# Danio rerio stag2b Cohesin subunit SA

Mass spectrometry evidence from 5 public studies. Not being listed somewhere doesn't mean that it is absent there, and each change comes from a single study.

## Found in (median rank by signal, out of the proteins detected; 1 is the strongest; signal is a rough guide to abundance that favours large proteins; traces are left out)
  larva | no. 1100 of 6000 (1 study)
  gastrointestinal tract | no. 810 of 1700 (1 study)
  PAC2 cells | no. 2000 of 6400 (1 study)
  embryo | no. 2400 of 7700 (1 study)
  larval trunk | no. 3900 of 5700 (1 study)